**Bos taurus Optineurin (OPTN)**

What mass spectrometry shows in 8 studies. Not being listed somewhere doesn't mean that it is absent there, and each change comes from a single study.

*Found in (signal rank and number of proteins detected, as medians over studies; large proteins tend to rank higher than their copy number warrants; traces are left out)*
  arcuate nucleus  rank 680 of 4300 (1 study)
  testis  rank 990 of 4400 (1 study)
  blastocyst  rank 850 of 2000 (1 study)
  granulosa cells  rank 1600 of 4100 (1 study)
  myoblasts  rank 2000 of 4800 (1 study)
  kidney  rank 2100 of 5200 (1 study)
  anterior pituitary  rank 1900 of 3800 (1 study)

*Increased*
  pools of 4 in vivo-developed embryos from Holstein donor cows | blastocyst vs 8-12 cell stage | 8.9-fold (n=4)